**PC (Pyruvate carboxylase), Macaca mulatta [F6SC45]**

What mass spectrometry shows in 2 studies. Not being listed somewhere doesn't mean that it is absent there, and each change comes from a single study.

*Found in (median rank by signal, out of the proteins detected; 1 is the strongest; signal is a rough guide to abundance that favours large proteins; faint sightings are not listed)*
- liver	no. 160 of 4900 (1 study)
- kidney	no. 200 of 5900 (1 study)
- adrenal gland	no. 710 of 7100 (1 study)
- thymus	no. 700 of 6800 (1 study)
- pancreas	no. 730 of 5300 (1 study)
- hypothalamus	no. 870 of 6100 (1 study)
- thyroid gland	no. 820 of 5000 (1 study)
- hippocampus	no. 980 of 5800 (1 study)
- skin of back	no. 950 of 5300 (1 study)
- frontal pole	no. 1100 of 6000 (1 study)
- superior temporal gyrus	no. 1100 of 6000 (1 study)
- supramarginal gyrus	no. 1200 of 6200 (1 study)
- primary visual cortex	no. 650 of 1200 (1 study)
- heart	no. 1100 of 3300 (1 study)
- stomach	no. 1600 of 6600 (1 study)
- duodenum	no. 1600 of 5900 (1 study)
- entorhinal cortex	no. 850 of 1300 (1 study)
- ovary	no. 1700 of 4400 (1 study)
- aortic arch	no. 1900 of 4800 (1 study)
- pituitary gland	no. 2500 of 7200 (1 study)
- carotid artery	no. 2000 of 4500 (1 study)
- lung	no. 2500 of 6200 (1 study)
- facial skin	no. 2100 of 3400 (1 study)
- ileocecum	no. 2700 of 5300 (1 study)
- fallopian tube	no. 3600 of 6400 (1 study)
- cecum	no. 3900 of 6500 (1 study)